Title: Arabidopsis thaliana SMU2, Suppressor of mec-8 and unc-52 protein homolog 2

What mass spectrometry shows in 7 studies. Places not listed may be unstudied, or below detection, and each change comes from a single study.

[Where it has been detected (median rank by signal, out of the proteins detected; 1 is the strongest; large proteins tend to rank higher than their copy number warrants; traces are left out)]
- whole plant [#3900 of 8500 (2 studies, 3300 to 4500)]
- seedling [#3700 of 5800 (1 study)]

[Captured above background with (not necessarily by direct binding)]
- ACINUS-TurboID vs TurboID-YFP control — streptavidin pull-downs from 10-day-old Arabidopsis thaliana seedlings — 9.6× (n=3)
- ACINUSΔRSB-TurboID vs TurboID-YFP control — streptavidin pull-downs from 10-day-old Arabidopsis thaliana seedlings — 2.7× (n=3)
- PININ-TurboID vs TurboID-YFP control — streptavidin pull-downs from 10-day-old Arabidopsis thaliana seedlings — 20× (n=3)
- SR45-TurboID vs TurboID-YFP control — streptavidin pull-downs from 10-day-old Arabidopsis thaliana seedlings — 11× (n=3)
- CRWN2-TurboID pull-down vs wild-type control — streptavidin pull-downs from one-week-old Arabidopsis thaliana seedlings — quantified only in CRWN2 bait (n=3)
- CRWN3-TurboID pull-down vs wild-type control — streptavidin pull-downs from one-week-old Arabidopsis thaliana seedlings — quantified only in CRWN3 bait (n=3)
- RSB-TurboID pull-down vs YFP-TurboID control — streptavidin pull-downs from biotin-treated Arabidopsis thaliana seedlings expressing TurboID fusions — 5.1× (n=3)

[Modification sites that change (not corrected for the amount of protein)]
- T309 phosphorylation (O48713): phosphite vs phosphate-starved — Arabidopsis thaliana suspension cell cultures — 2× lower (n=3)